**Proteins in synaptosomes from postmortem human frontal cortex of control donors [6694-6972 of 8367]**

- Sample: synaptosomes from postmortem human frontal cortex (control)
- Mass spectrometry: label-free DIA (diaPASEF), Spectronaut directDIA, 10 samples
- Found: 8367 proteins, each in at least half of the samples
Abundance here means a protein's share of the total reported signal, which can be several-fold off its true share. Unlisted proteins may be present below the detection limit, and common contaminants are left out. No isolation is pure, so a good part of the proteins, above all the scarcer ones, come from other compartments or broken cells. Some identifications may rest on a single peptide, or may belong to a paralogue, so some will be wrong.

| rank | gene | description | abundance (ppm) | detected in | annotated in |
| --- | --- | --- | --- | --- | --- |
| 6694 | CCDC9B | Coiled-coil domain-containing protein 9B | 4.8 | 8/10 |  |
| 6695 | SLC7A2 | Cationic amino acid transporter 2 | 4.8 | 9/10 | cell membrane |
| 6696 | DVL3 | Segment polarity protein dishevelled homolog DVL-3 | 4.8 | 10/10 | cytoplasm |
| 6697 | MON1B | Vacuolar fusion protein MON1 homolog B | 4.8 | 10/10 |  |
| 6698 | DMAP1 | DNA methyltransferase 1-associated protein 1 | 4.8 | 8/10 | nucleus and cytoplasm |
| 6699 | FCHO1 | F-BAR domain only protein 1 | 4.8 | 10/10 | membrane and clathrin-coated pit |
| 6700 | MCUB | Calcium uniporter regulatory subunit MCUb, mitochondrial | 4.8 | 7/10 | mitochondrion |
| 6701 | CDKAL1 | Threonylcarbamoyladenosine tRNA methylthiotransferase | 4.8 | 10/10 | endoplasmic reticulum |
| 6702 | DOP1A | Protein DOP1A | 4.8 | 10/10 | Golgi |
| 6703 | ITGB1BP1 | Integrin beta-1-binding protein 1 | 4.8 | 10/10 | nucleus and cytoplasm |
| 6704 | PSMG1 | Proteasome assembly chaperone 1 | 4.8 | 10/10 | cytoplasm and endoplasmic reticulum |
| 6705 | ADCY3 | Adenylate cyclase type 3 | 4.8 | 10/10 | cell membrane and cytoplasm |
| 6706 | FRMD8 | FERM domain-containing protein 8 | 4.8 | 10/10 | cytoplasm and cytosol |
| 6707 | FRYL | Protein furry homolog-like | 4.8 | 10/10 |  |
| 6708 | TMEM130 | Transmembrane protein 130 | 4.8 | 10/10 | Golgi |
| 6709 | RPUSD3 | Mitochondrial mRNA pseudouridine synthase RPUSD3 | 4.8 | 10/10 | mitochondrion |
| 6710 | YPEL3 | Protein yippee-like 3 | 4.8 | 10/10 | nucleus and nucleolus |
| 6711 | RAMAC | RNA guanine-N7 methyltransferase activating subunit | 4.8 | 9/10 | nucleus |
| 6712 | CNST | Consortin | 4.8 | 10/10 | cell membrane and Golgi |
| 6713 | YTHDC1 | YTH domain-containing protein 1 | 4.8 | 10/10 | nucleus |
| 6714 | VAMP4 | Vesicle-associated membrane protein 4 | 4.7 | 10/10 | Golgi |
| 6715 | PLA2G12A | Group XIIA secretory phospholipase A2 | 4.7 | 9/10 | secreted and cytoplasm |
| 6716 | ROBO1 | Roundabout homolog 1 | 4.7 | 10/10 | cell membrane and cell projection |
| 6717 | TELO2 | Telomere length regulation protein TEL2 homolog | 4.7 | 8/10 | cytoplasm and membrane |
| 6718 | FAM13C | Protein FAM13C | 4.7 | 10/10 |  |
| 6719 | MID1 | E3 ubiquitin-protein ligase Midline-1 | 4.7 | 10/10 | cytoplasm and cytoskeleton |
| 6720 | VPS13B | Intermembrane lipid transfer protein VPS13B | 4.7 | 10/10 | recycling endosome membrane and cytoplasmic vesicle |
| 6721 | EXOSC7 | Exosome complex component RRP42 | 4.7 | 8/10 | nucleus and nucleolus |
| 6722 | SH2B2 | SH2B adapter protein 2 | 4.7 | 10/10 | cytoplasm and cell membrane |
| 6723 | ANKRD27 | Ankyrin repeat domain-containing protein 27 | 4.7 | 10/10 | early endosome and late endosome |
| 6724 | TRADD | Tumor necrosis factor receptor type 1-associated DEATH domain protein | 4.7 | 10/10 | nucleus and cytoplasm |
| 6725 | XRN2 | 5'-3' exoribonuclease 2 | 4.7 | 10/10 | nucleus and nucleolus |
| 6726 | SMG5 | Nonsense-mediated mRNA decay factor SMG5 | 4.7 | 10/10 | cytoplasm and nucleus |
| 6727 | KCNQ3 | Potassium voltage-gated channel subfamily KQT member 3 | 4.7 | 10/10 | cell membrane |
| 6728 | VWC2 | Brorin | 4.7 | 10/10 | secreted and extracellular space |
| 6729 | GBP1 | Guanylate-binding protein 1 | 4.7 | 10/10 | cytoplasmic vesicle membrane and Golgi |
| 6730 | CRELD2 | Protein disulfide isomerase CRELD2 | 4.7 | 10/10 | endoplasmic reticulum |
| 6731 | DNAJC21 | DnaJ homolog subfamily C member 21 | 4.7 | 10/10 | cytoplasm and nucleus |
| 6732 | SREBF2 | Sterol regulatory element-binding protein 2 | 4.7 | 10/10 | endoplasmic reticulum and Golgi |
| 6733 | ANKHD1 | Ankyrin repeat and KH domain-containing protein 1 | 4.7 | 10/10 | cytoplasm |
| 6734 | NEU4 | Sialidase-4 | 4.7 | 8/10 | cell membrane and endoplasmic reticulum |
| 6735 | ASDURF | ASNSD1 upstream open reading frame protein | 4.7 | 10/10 | cytoplasm |
| 6736 | STARD5 | StAR-related lipid transfer protein 5 | 4.7 | 10/10 |  |
| 6737 | TGFB1I1 | Transforming growth factor beta-1-induced transcript 1 protein | 4.7 | 10/10 | cell junction and focal adhesion |
| 6738 | RFC4 | Replication factor C subunit 4 | 4.7 | 10/10 | nucleus |
| 6739 | RHOQ | Rho-related GTP-binding protein RhoQ | 4.7 | 10/10 | cytoplasm and cell membrane |
| 6740 | PAPLN | Papilin | 4.7 | 9/10 | secreted |
| 6741 | GRAMD2B | GRAM domain-containing protein 2B | 4.7 | 10/10 |  |
| 6742 | HEATR3 | HEAT repeat-containing protein 3 | 4.7 | 10/10 |  |
| 6743 | OARD1 | ADP-ribose glycohydrolase OARD1 | 4.7 | 10/10 | nucleus and nucleoplasm |
| 6744 | RNASE4 | Ribonuclease 4 | 4.7 | 9/10 | secreted |
| 6745 | SMARCA4 | SWI/SNF-related matrix-associated actin-dependent regulator of chromatin subfamily A member 4 | 4.7 | 9/10 | nucleus |
| 6746 | EIF4EBP2 | Eukaryotic translation initiation factor 4E-binding protein 2 | 4.7 | 10/10 | cytoplasm and nucleus |
| 6747 | LDB3 | LIM domain-binding protein 3 | 4.7 | 10/10 | cytoplasm and perinuclear region |
| 6748 | SYK | Tyrosine-protein kinase SYK | 4.7 | 10/10 | cell membrane and cytoplasm |
| 6749 | GTPBP10 | GTP-binding protein 10 | 4.7 | 10/10 | nucleus and nucleolus |
| 6750 | BTD | Biotinidase | 4.7 | 10/10 | secreted and extracellular space |
| 6751 | PARG | Poly(ADP-ribose) glycohydrolase | 4.7 | 10/10 | nucleus and cytoplasm |
| 6752 | CHADL | Chondroadherin-like protein | 4.7 | 10/10 | secreted and extracellular space |
| 6753 | CPA4 | Carboxypeptidase A4 | 4.7 | 7/10 | secreted |
| 6754 | DYSF | Dysferlin | 4.7 | 10/10 | cell membrane and sarcolemma |
| 6755 | INPP5F | Phosphatidylinositide phosphatase SAC2 | 4.7 | 10/10 | membrane and clathrin-coated pit |
| 6756 | CDC34 | Ubiquitin-conjugating enzyme E2 R1 | 4.7 | 10/10 | cytoplasm and nucleus |
| 6757 | DNAAF9 | Dynein axonemal assembly factor 9 | 4.7 | 10/10 |  |
| 6758 | ENTREP1 | Endosomal transmembrane epsin interactor 1 | 4.7 | 9/10 | early endosome membrane and late endosome membrane |
| 6759 | MEF2C | Myocyte-specific enhancer factor 2C | 4.7 | 10/10 | nucleus and cytoplasm |
| 6760 | RAPGEF3 | Rap guanine nucleotide exchange factor 3 | 4.7 | 10/10 | endomembrane system |
| 6761 | EVI2A | Protein EVI2A | 4.7 | 7/10 | membrane |
| 6762 | KANSL1L | KAT8 regulatory NSL complex subunit 1-like protein | 4.7 | 6/10 |  |
| 6763 | DLG5 | Disks large homolog 5 | 4.7 | 10/10 | cell junction and cell membrane |
| 6764 | FRMD4B | FERM domain-containing protein 4B | 4.7 | 8/10 | cytoplasm and cytoskeleton |
| 6765 | RAB3IL1 | Guanine nucleotide exchange factor for Rab-3A | 4.7 | 10/10 |  |
| 6766 | INPP5D | Phosphatidylinositol 3,4,5-trisphosphate 5-phosphatase 1 | 4.7 | 10/10 | cytoplasm and cell membrane |
| 6767 | FKRP | Ribitol 5-phosphate transferase FKRP | 4.7 | 10/10 | Golgi and secreted |
| 6768 | CSAD | Cysteine sulfinic acid decarboxylase | 4.7 | 8/10 |  |
| 6769 | TMEM268 | Transmembrane protein 268 | 4.6 | 9/10 | cell membrane |
| 6770 | DHX8 | ATP-dependent RNA helicase DHX8 | 4.6 | 6/10 | nucleus |
| 6771 | MPG | DNA-3-methyladenine glycosylase | 4.6 | 10/10 | cytoplasm and mitochondrion |
| 6772 | CLSTN2 | Calsyntenin-2 | 4.6 | 10/10 | postsynaptic cell membrane and endoplasmic reticulum |
| 6773 | HMOX1 | Heme oxygenase 1 | 4.6 | 8/10 | endoplasmic reticulum |
| 6774 | LRRC49 | Leucine-rich repeat-containing protein 49 | 4.6 | 10/10 | cytoplasm and cytoskeleton |
| 6775 | TADA3 | Transcriptional adapter 3 | 4.6 | 7/10 | nucleus |
| 6776 | CACNA1I | Voltage-dependent T-type calcium channel subunit alpha-1I | 4.6 | 10/10 | membrane |
| 6777 | LYST | Lysosomal-trafficking regulator | 4.6 | 10/10 | cytoplasm |
| 6778 | CSMD2 | CUB and sushi domain-containing protein 2 | 4.6 | 10/10 | cell membrane |
| 6779 | IFIT2 | Interferon-induced protein with tetratricopeptide repeats 2 | 4.6 | 10/10 | cytoplasm and endoplasmic reticulum |
| 6780 | EXTL3 | Exostosin-like 3 | 4.6 | 10/10 | endoplasmic reticulum and Golgi |
| 6781 | PDLIM7 | PDZ and LIM domain protein 7 | 4.6 | 8/10 | cytoplasm and cytoskeleton |
| 6782 | SESN3 | Sestrin-3 | 4.6 | 10/10 | cytoplasm |
| 6783 | ZNF385A | Zinc finger protein 385A | 4.6 | 10/10 | cytoplasm and nucleus |
| 6784 | XIAP | E3 ubiquitin-protein ligase XIAP | 4.6 | 10/10 | cytoplasm and nucleus |
| 6785 | TMEM169 | Transmembrane protein 169 | 4.6 | 9/10 | membrane |
| 6786 | TSPAN2 | Tetraspanin-2 | 4.6 | 9/10 | membrane |
| 6787 | PRPF6 | Pre-mRNA-processing factor 6 | 4.6 | 10/10 | nucleus and nucleoplasm |
| 6788 | SPG11 | Spatacsin | 4.6 | 10/10 | cytoplasm and cytosol |
| 6789 | GALNT9 | Polypeptide N-acetylgalactosaminyltransferase 9 | 4.6 | 10/10 | Golgi |
| 6790 | POLRMT | DNA-directed RNA polymerase, mitochondrial | 4.6 | 10/10 | mitochondrion |
| 6791 | NTAQ1 | Protein N-terminal glutamine amidohydrolase | 4.6 | 8/10 | cytoplasm and cytosol |
| 6792 | TDRD3 | Tudor domain-containing protein 3 | 4.6 | 10/10 | cytoplasm and nucleus |
| 6793 | LARP7 | La-related protein 7 | 4.6 | 10/10 | nucleus and nucleoplasm |
| 6794 | SYNPO2 | Synaptopodin-2 | 4.6 | 10/10 | nucleus and cytoplasm |
| 6795 | PPP1R37 | Protein phosphatase 1 regulatory subunit 37 | 4.6 | 10/10 |  |
| 6796 | GJC2 | Gap junction gamma-2 protein | 4.6 | 10/10 | cell membrane and cell junction |
| 6797 | PWP1 | Periodic tryptophan protein 1 homolog | 4.6 | 10/10 | nucleus and nucleolus |
| 6798 | LRFN4 | Leucine-rich repeat and fibronectin type-III domain-containing protein 4 | 4.6 | 10/10 | membrane |
| 6799 | HPS4 | BLOC-3 complex member HPS4 | 4.6 | 8/10 |  |
| 6800 | CNNM3 | Metal transporter CNNM3 | 4.6 | 10/10 | cell membrane |
| 6801 | SAMD8 | Sphingomyelin synthase-related protein 1 | 4.6 | 9/10 | endoplasmic reticulum |
| 6802 | PCIF1 | mRNA (2'-O-methyladenosine-N(6)-)-methyltransferase | 4.6 | 8/10 | nucleus |
| 6803 | SAMSN1 | SAM domain-containing protein SAMSN-1 | 4.6 | 10/10 | nucleus and cytoplasm |
| 6804 | RUNDC1 | RUN domain-containing protein 1 | 4.6 | 9/10 |  |
| 6805 | SMNDC1 | Survival of motor neuron-related-splicing factor 30 | 4.5 | 9/10 | nucleus and cajal body |
| 6806 | PROKR2 | Prokineticin receptor 2 | 4.5 | 7/10 | cell membrane |
| 6807 | SUMO2 | Small ubiquitin-related modifier 2 | 4.5 | 10/10 | nucleus and pml body |
| 6808 | GPC6 | Glypican-6 | 4.5 | 9/10 | cell membrane and secreted |
| 6809 | SLC52A2 | Solute carrier family 52, riboflavin transporter, member 2 | 4.5 | 10/10 | cell membrane |
| 6810 | NOCT | Nocturnin | 4.5 | 10/10 | cytoplasm and nucleus |
| 6811 | CREG1 | Protein CREG1 | 4.5 | 10/10 | secreted |
| 6812 | DDX21 | Nucleolar RNA helicase 2 | 4.5 | 9/10 | nucleus and nucleolus |
| 6813 | NXF1 | Nuclear RNA export factor 1 | 4.5 | 10/10 | nucleus and nucleoplasm |
| 6814 | OLFML3 | Olfactomedin-like protein 3 | 4.5 | 10/10 | secreted |
| 6815 | TLCD3A | TLC domain-containing protein 3A | 4.5 | 7/10 | cell membrane |
| 6816 | ANKRD34C | Ankyrin repeat domain-containing protein 34C | 4.5 | 9/10 |  |
| 6817 | NUP98 | Nuclear pore complex protein Nup98-Nup96 | 4.5 | 10/10 | nucleus and nuclear pore complex |
| 6818 | GASK1B | Golgi-associated kinase 1B | 4.5 | 10/10 | Golgi |
| 6819 | FAM110C | Protein FAM110C | 4.5 | 10/10 | cytoplasm and cytoskeleton |
| 6820 | MAPK12 | Mitogen-activated protein kinase 12 | 4.5 | 10/10 | cytoplasm and nucleus |
| 6821 | GPRIN3 | G protein-regulated inducer of neurite outgrowth 3 | 4.5 | 10/10 |  |
| 6822 | C11orf87 | Uncharacterized protein C11orf87 | 4.5 | 10/10 | membrane |
| 6823 | SLC35F3 | Solute carrier family 35 member F3 | 4.5 | 10/10 | membrane |
| 6824 | GPN1 | GPN-loop GTPase 1 | 4.5 | 10/10 | cytoplasm and nucleus |
| 6825 | CPSF1 | Cleavage and polyadenylation specificity factor subunit 1 | 4.5 | 10/10 | nucleus and nucleoplasm |
| 6826 | FZD3 | Frizzled-3 | 4.5 | 8/10 | membrane and cell membrane |
| 6827 | ZDHHC8 | Palmitoyltransferase ZDHHC8 | 4.5 | 10/10 | Golgi and mitochondrion |
| 6828 | ASCC2 | Activating signal cointegrator 1 complex subunit 2 | 4.5 | 7/10 | nucleus |
| 6829 | NRIP3 | Nuclear receptor-interacting protein 3 | 4.5 | 9/10 |  |
| 6830 | CALY | Neuron-specific vesicular protein calcyon | 4.5 | 7/10 | cytoplasmic vesicle membrane and cell membrane |
| 6831 | KPTN | KICSTOR complex protein kaptin | 4.5 | 10/10 | lysosome and cell projection |
| 6832 | S100A4 | Protein S100-A4 | 4.5 | 9/10 | secreted and nucleus |
| 6833 | RGL1 | Ral guanine nucleotide dissociation stimulator-like 1 | 4.5 | 10/10 |  |
| 6834 | IKBKG | NF-kappa-B essential modulator | 4.5 | 10/10 | cytoplasm and nucleus |
| 6835 | GPBP1 | Vasculin | 4.5 | 8/10 | nucleus and cytoplasm |
| 6836 | SFT2D1 | Vesicle transport protein SFT2A | 4.5 | 8/10 | membrane |
| 6837 | B3GAT1 | Galactosylgalactosylxylosylprotein 3-beta-glucuronosyltransferase 1 | 4.5 | 10/10 | Golgi and secreted |
| 6838 | HMBS | Porphobilinogen deaminase | 4.5 | 10/10 | cytoplasm and cytosol |
| 6839 | ADA2 | Adenosine deaminase 2 | 4.5 | 7/10 | secreted |
| 6840 | SLC25A21 | Mitochondrial 2-oxodicarboxylate carrier | 4.5 | 10/10 | mitochondrion |
| 6841 | RTKN | Rhotekin | 4.5 | 10/10 |  |
| 6842 | RBM15B | Putative RNA-binding protein 15B | 4.5 | 10/10 | nucleus and nucleoplasm |
| 6843 | SMARCE1 | SWI/SNF-related matrix-associated actin-dependent regulator of chromatin subfamily E member 1 | 4.5 | 10/10 | nucleus |
| 6844 | PODXL2 | Podocalyxin-like protein 2 | 4.5 | 10/10 | membrane |
| 6845 | SLC39A14 | Metal cation symporter ZIP14 | 4.5 | 10/10 | cell membrane and apical cell membrane |
| 6846 | DOCK1 | Dedicator of cytokinesis protein 1 | 4.4 | 10/10 | cytoplasm and membrane |
| 6847 | CACNA1D | Voltage-dependent L-type calcium channel subunit alpha-1D | 4.4 | 9/10 | membrane |
| 6848 | NUP205 | Nuclear pore complex protein Nup205 | 4.4 | 10/10 | nucleus and nuclear pore complex |
| 6849 | RIPK1 | Receptor-interacting serine/threonine-protein kinase 1 | 4.4 | 10/10 | cytoplasm and cell membrane |
| 6850 | WDSUB1 | WD repeat, SAM and U-box domain-containing protein 1 | 4.4 | 10/10 |  |
| 6851 | NMRK1 | Nicotinamide riboside kinase 1 | 4.4 | 10/10 |  |
| 6852 | NUP54 | Nucleoporin p54 | 4.4 | 10/10 | nucleus and nuclear pore complex |
| 6853 | TYMP | Thymidine phosphorylase | 4.4 | 8/10 |  |
| 6854 | KDM8 | Bifunctional peptidase and arginyl-hydroxylase JMJD5 | 4.4 | 10/10 | nucleus and chromosome |
| 6855 | MTNAP1 | Mitochondrial nucleoid-associated protein 1 | 4.4 | 10/10 | mitochondrion |
| 6856 | P2RX4 | P2X purinoceptor 4 | 4.4 | 8/10 | cell membrane and lysosome |
| 6857 | ANPEP | Aminopeptidase N | 4.4 | 8/10 | cell membrane |
| 6858 | NUP155 | Nuclear pore complex protein Nup155 | 4.4 | 10/10 | nucleus and nuclear pore complex |
| 6859 | APOC3 | Apolipoprotein C-III | 4.4 | 10/10 | secreted |
| 6860 | DDX27 | Probable ATP-dependent RNA helicase DDX27 | 4.4 | 10/10 | nucleus and nucleolus |
| 6861 | BORCS6 | BLOC-1-related complex subunit 6 | 4.4 | 10/10 | lysosome |
| 6862 | ZNF483 | Zinc finger protein 483 | 4.4 | 10/10 | nucleus |
| 6863 | ZFYVE9 | Zinc finger FYVE domain-containing protein 9 | 4.4 | 10/10 | cytoplasm and early endosome membrane |
| 6864 | NEU1 | Sialidase-1 | 4.4 | 10/10 | lysosome and cell membrane |
| 6865 | KCNIP3 | Calsenilin | 4.4 | 9/10 | cytoplasm and cell membrane |
| 6866 | CX3CR1 | CX3C chemokine receptor 1 | 4.4 | 10/10 | cell membrane |
| 6867 | ANGEL1 | Protein angel homolog 1 | 4.4 | 10/10 |  |
| 6868 | FBP2 | Fructose-1,6-bisphosphatase isozyme 2 | 4.4 | 6/10 | cell junction and cytoplasm |
| 6869 | PREX2 | Phosphatidylinositol 3,4,5-trisphosphate-dependent Rac exchanger 2 protein | 4.4 | 10/10 |  |
| 6870 | DOC2B | Double C2-like domain-containing protein beta | 4.4 | 10/10 | cytoplasm and cytoplasmic granule |
| 6871 | RIMKLA | N-acetylaspartylglutamate synthase A | 4.4 | 10/10 | cytoplasm |
| 6872 | VSIG4 | V-set and immunoglobulin domain-containing protein 4 | 4.4 | 10/10 | membrane |
| 6873 | ARSD | Arylsulfatase D | 4.4 | 8/10 | lysosome |
| 6874 | EFCAB2 | Dynein regulatory complex protein 8 | 4.4 | 7/10 | cytoplasm and cytoskeleton |
| 6875 | YRDC | Threonylcarbamoyl-AMP synthase | 4.4 | 10/10 | cytoplasm and mitochondrion |
| 6876 | RNF112 | RING finger protein 112 | 4.4 | 10/10 | membrane and cytoplasm |
| 6877 | PTER | N-acetyltaurine hydrolase | 4.4 | 9/10 | cytoplasm and cytosol |
| 6878 | NUB1 | NEDD8 ultimate buster 1 | 4.4 | 10/10 | nucleus |
| 6879 | FGGY | FGGY carbohydrate kinase domain-containing protein | 4.4 | 8/10 |  |
| 6880 | NPR2 | Atrial natriuretic peptide receptor 2 | 4.4 | 10/10 | cell membrane |
| 6881 | GPR143 | G-protein coupled receptor 143 | 4.4 | 9/10 | melanosome membrane and lysosome |
| 6882 | VPS37B | Vacuolar protein sorting-associated protein 37B | 4.4 | 10/10 | late endosome membrane |
| 6883 | SRRM2 | Serine/arginine repetitive matrix protein 2 | 4.3 | 10/10 | nucleus |
| 6884 | LUC7L3 | Luc7-like protein 3 | 4.3 | 10/10 | nucleus |
| 6885 | MRPL33 | Large ribosomal subunit protein bL33m | 4.3 | 10/10 | mitochondrion |
| 6886 | LDAF1 | Lipid droplet assembly factor 1 | 4.3 | 8/10 | endoplasmic reticulum and lipid droplet |
| 6887 | FUT9 | 4-galactosyl-N-acetylglucosaminide 3-alpha-L-fucosyltransferase 9 | 4.3 | 10/10 | Golgi |
| 6888 | OTULIN | Ubiquitin thioesterase otulin | 4.3 | 9/10 | cytoplasm |
| 6889 | DPY30 | Protein dpy-30 homolog | 4.3 | 10/10 | nucleus and Golgi |
| 6890 | TENM2 | Teneurin-2 | 4.3 | 10/10 | cell membrane and presynaptic cell membrane |
| 6891 | WBP4 | WW domain-binding protein 4 | 4.3 | 10/10 | nucleus |
| 6892 | NEK6 | Serine/threonine-protein kinase Nek6 | 4.3 | 5/10 | cytoplasm and nucleus |
| 6893 | TYRO3 | Tyrosine-protein kinase receptor TYRO3 | 4.3 | 10/10 | cell membrane |
| 6894 | MYO9B | Unconventional myosin-IXb | 4.3 | 10/10 | cytoplasm and cell cortex |
| 6895 | CNTN5 | Contactin-5 | 4.3 | 10/10 | cell membrane |
| 6896 | CAMP | Cathelicidin antimicrobial peptide | 4.3 | 10/10 | secreted and vesicle |
| 6897 | DENND4C | DENN domain-containing protein 4C | 4.3 | 10/10 | cytoplasmic vesicle membrane and cell membrane |
| 6898 | ADI1 | Acireductone dioxygenase | 4.3 | 9/10 | cytoplasm and nucleus |
| 6899 | PLOD2 | Procollagen-lysine,2-oxoglutarate 5-dioxygenase 2 | 4.3 | 10/10 | rough endoplasmic reticulum membrane |
| 6900 | APC2 | Adenomatous polyposis coli protein 2 | 4.3 | 10/10 | cytoplasm and cytoskeleton |
| 6901 | ZDHHC4 | Palmitoyltransferase ZDHHC4 | 4.3 | 9/10 | endoplasmic reticulum and Golgi |
| 6902 | FEZ2 | Fasciculation and elongation protein zeta-2 | 4.3 | 9/10 |  |
| 6903 | HPS1 | BLOC-3 complex member HPS1 | 4.3 | 5/10 |  |
| 6904 | EPB41L4B | Band 4.1-like protein 4B | 4.3 | 10/10 | cytoplasm and cell junction |
| 6905 | DAZ2/DAZ4/DAZ1/… | Deleted in azoospermia protein 2 | 4.3 | 7/10 | cytoplasm and nucleus |
| 6906 | NUP35 | Nucleoporin NUP35 | 4.3 | 10/10 | nucleus and nuclear pore complex |
| 6907 | SPPL2B | Signal peptide peptidase-like 2B | 4.3 | 9/10 | cell membrane and Golgi |
| 6908 | PSMG3 | Proteasome assembly chaperone 3 | 4.3 | 10/10 |  |
| 6909 | CSTF1 | Cleavage stimulation factor subunit 1 | 4.3 | 10/10 | nucleus |
| 6910 | MED16 | Mediator of RNA polymerase II transcription subunit 16 | 4.3 | 8/10 | nucleus |
| 6911 | GGCX | Vitamin K-dependent gamma-carboxylase | 4.3 | 10/10 | endoplasmic reticulum |
| 6912 | SLC38A2 | Sodium-coupled neutral amino acid symporter 2 | 4.3 | 10/10 | cell membrane |
| 6913 | TXNDC15 | Thioredoxin domain-containing protein 15 | 4.3 | 10/10 | cell projection and cilium membrane |
| 6914 | ADCYAP1 | Pituitary adenylate cyclase-activating polypeptide | 4.3 | 9/10 | secreted |
| 6915 | PATL1 | Protein PAT1 homolog 1 | 4.3 | 10/10 | cytoplasm and p-body |
| 6916 | TMEM208 | Transmembrane protein 208 | 4.3 | 5/10 | endoplasmic reticulum |
| 6917 | SLC6A8 | Sodium- and chloride-dependent creatine transporter 1 | 4.3 | 5/10 | cell membrane and apical cell membrane |
| 6918 | EMILIN2 | EMILIN-2 | 4.3 | 9/10 | secreted and extracellular space |
| 6919 | CDK5R2 | Cyclin-dependent kinase 5 activator 2 | 4.3 | 10/10 | cell membrane |
| 6920 | HAPLN3 | Hyaluronan and proteoglycan link protein 3 | 4.3 | 10/10 | secreted and extracellular space |
| 6921 | GALNT1 | Polypeptide N-acetylgalactosaminyltransferase 1 | 4.3 | 10/10 | Golgi and secreted |
| 6922 | SEMA3A | Semaphorin-3A | 4.2 | 10/10 | secreted |
| 6923 | ZNF346 | Zinc finger protein 346 | 4.2 | 10/10 | nucleus and nucleolus |
| 6924 | DYRK1B | Dual specificity tyrosine-phosphorylation-regulated kinase 1B | 4.2 | 10/10 | nucleus and nucleolus |
| 6925 | TOR2A | Torsin-2A | 4.2 | 9/10 | endoplasmic reticulum |
| 6926 | UBE2J1 | Ubiquitin-conjugating enzyme E2 J1 | 4.2 | 10/10 | endoplasmic reticulum |
| 6927 | FAM13A | Protein FAM13A | 4.2 | 9/10 |  |
| 6928 | MAP3K13 | Mitogen-activated protein kinase kinase kinase 13 | 4.2 | 10/10 | cytoplasm and membrane |
| 6929 | KLHL41 | Kelch-like protein 41 | 4.2 | 6/10 | cytoplasm and cytoskeleton |
| 6930 | ATP7A | Copper-transporting ATPase 1 | 4.2 | 10/10 | Golgi and cell membrane |
| 6931 | NUP160 | Nuclear pore complex protein Nup160 | 4.2 | 10/10 | nucleus and nuclear pore complex |
| 6932 | SMARCA1 | SWI/SNF-related matrix-associated actin-dependent regulator of chromatin subfamily A member 1 | 4.2 | 10/10 | nucleus and chromosome |
| 6933 | TGFB1 | Transforming growth factor beta-1 proprotein | 4.2 | 9/10 | secreted and extracellular space |
| 6934 | VASN | Vasorin | 4.2 | 8/10 | membrane and secreted |
| 6935 | AADAT | Kynurenine/alpha-aminoadipate aminotransferase, mitochondrial | 4.2 | 10/10 | mitochondrion |
| 6936 | SDR9C7 | Short-chain dehydrogenase/reductase family 9C member 7 | 4.2 | 5/10 | cytoplasm |
| 6937 | GYG2 | Glycogenin-2 | 4.2 | 10/10 | cytoplasm and nucleus |
| 6938 | LLGL2 | LLGL scribble cell polarity complex component 2 | 4.2 | 10/10 | cytoplasm |
| 6939 | SGSM3 | Small G protein signaling modulator 3 | 4.2 | 10/10 | cytoplasm |
| 6940 | SERPINA12 | Serpin A12 | 4.2 | 9/10 | secreted |
| 6941 | CCN3 | CCN family member 3 | 4.2 | 10/10 | secreted and cytoplasm |
| 6942 | IRF9 | Interferon regulatory factor 9 | 4.2 | 10/10 | cytoplasm and nucleus |
| 6943 | HERPUD1 | Homocysteine-responsive endoplasmic reticulum-resident ubiquitin-like domain member 1 protein | 4.2 | 8/10 | endoplasmic reticulum |
| 6944 | AKT1S1 | Proline-rich AKT1 substrate 1 | 4.2 | 10/10 | cytoplasm and cytosol |
| 6945 | HSPG2 | Basement membrane-specific heparan sulfate proteoglycan core protein | 4.2 | 10/10 | secreted and extracellular space |
| 6946 | MAD1L1 | Mitotic spindle assembly checkpoint protein MAD1 | 4.2 | 9/10 | nucleus and chromosome |
| 6947 | NUDT8 | Mitochondrial coenzyme A diphosphatase NUDT8 | 4.2 | 10/10 | mitochondrion |
| 6948 | CAPRIN2 | Caprin-2 | 4.2 | 10/10 | cytoplasm and mitochondrion |
| 6949 | DTWD2 | tRNA-uridine aminocarboxypropyltransferase 2 | 4.2 | 7/10 | cytoplasm and nucleus |
| 6950 | MTERF2 | Transcription termination factor 2, mitochondrial | 4.2 | 10/10 | mitochondrion |
| 6951 | CNIH4 | Protein cornichon homolog 4 | 4.2 | 8/10 | membrane and endoplasmic reticulum |
| 6952 | TCEAL6 | Transcription elongation factor A protein-like 6 | 4.2 | 10/10 | nucleus |
| 6953 | SLC2A11 | Solute carrier family 2, facilitated glucose transporter member 11 | 4.2 | 10/10 | cell membrane |
| 6954 | ASCC1 | Activating signal cointegrator 1 complex subunit 1 | 4.2 | 8/10 | nucleus |
| 6955 | UBA52 | Ubiquitin-ribosomal protein eL40 fusion protein | 4.2 | 10/10 | cytoplasm and nucleus |
| 6956 | PANX2 | Pannexin-2 | 4.2 | 10/10 | cell membrane and Golgi |
| 6957 | GTF2A2 | Transcription initiation factor IIA subunit 2 | 4.2 | 8/10 | nucleus |
| 6958 | SMG9 | Nonsense-mediated mRNA decay factor SMG9 | 4.2 | 10/10 |  |
| 6959 | SLC22A15 | Solute carrier family 22 member 15 | 4.2 | 10/10 | cell membrane |
| 6960 | DDX25 | ATP-dependent RNA helicase DDX25 | 4.2 | 10/10 | cytoplasm and nucleus |
| 6961 | LAMB2 | Laminin subunit beta-2 | 4.2 | 10/10 | secreted and extracellular space |
| 6962 | TXN2 | Thioredoxin, mitochondrial | 4.2 | 9/10 | mitochondrion |
| 6963 | HAGHL | Hydroxyacylglutathione hydrolase-like protein | 4.2 | 10/10 |  |
| 6964 | FCHSD2 | F-BAR and double SH3 domains protein 2 | 4.2 | 10/10 | cytoplasm and cell junction |
| 6965 | TSPOAP1 | Peripheral-type benzodiazepine receptor-associated protein 1 | 4.2 | 9/10 | cytoplasm and mitochondrion |
| 6966 | IFT56 | Intraflagellar transport protein 56 | 4.2 | 8/10 | cell projection and cilium |
| 6967 | ACY3 | N-acyl-aromatic-L-amino acid amidohydrolase (carboxylate-forming) | 4.2 | 10/10 | apical cell membrane and cytoplasm |
| 6968 | PIK3CD | Phosphatidylinositol 4,5-bisphosphate 3-kinase catalytic subunit delta isoform | 4.2 | 10/10 | cytoplasm |
| 6969 | SAMD4B | Protein Smaug homolog 2 | 4.2 | 10/10 | cytoplasm and nucleus |
| 6970 | C6orf47 | Uncharacterized protein C6orf47 | 4.2 | 9/10 |  |
| 6971 | BIRC6 | Dual E2 ubiquitin-conjugating enzyme/E3 ubiquitin-protein ligase BIRC6 | 4.2 | 10/10 | Golgi and endosome |
| 6972 | LRWD1 | Leucine-rich repeat and WD repeat-containing protein 1 | 4.1 | 9/10 | nucleus and chromosome |